# Uncharacterized protein (MYH10), Callithrix jacchus

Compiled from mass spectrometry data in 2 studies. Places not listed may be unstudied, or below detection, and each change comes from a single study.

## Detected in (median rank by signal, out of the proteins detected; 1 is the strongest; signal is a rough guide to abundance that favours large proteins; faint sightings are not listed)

testis: rank 330 of 2500 (1 study)
testicular peritubular cells: rank 480 of 2200 (1 study)

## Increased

bleomycin (25 µg/ml, 24 h, analysed after 10 days) vs DMSO vehicle, in immortalized marmoset testicular peritubular cells (iMKTPC) in culture: 2.9× (n=4)